Title: Helicobacter pylori rplR Large ribosomal subunit protein uL18 [Q9ZJS7]

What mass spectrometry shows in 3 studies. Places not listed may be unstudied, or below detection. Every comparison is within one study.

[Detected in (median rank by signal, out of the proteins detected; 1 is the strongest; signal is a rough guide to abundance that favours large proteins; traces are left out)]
• cultured cells	#180 of 1100 (3 studies, 84 to 210)

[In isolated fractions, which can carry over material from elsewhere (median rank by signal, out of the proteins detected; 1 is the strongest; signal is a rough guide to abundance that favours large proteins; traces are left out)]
• cultured cells, shaving supernatant	#180 of 800 (1 study)

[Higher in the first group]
• trypsin shaving vs no trypsin, 10 min, unfixed cells — shaving supernatant of live Helicobacter pylori strain J99 cells — 2.1× (n=4)
• trypsin shaving vs no trypsin, 30 min, unfixed cells — shaving supernatant of live Helicobacter pylori strain J99 cells — 1.8× (n=4)
• trypsin shaving vs no trypsin, 10 min, PFA-fixed cells — shaving supernatant of live Helicobacter pylori strain J99 cells — 2.7× (n=4)
• trypsin shaving vs no trypsin, 30 min, PFA-fixed cells — shaving supernatant of live Helicobacter pylori strain J99 cells — 3.5× (n=4)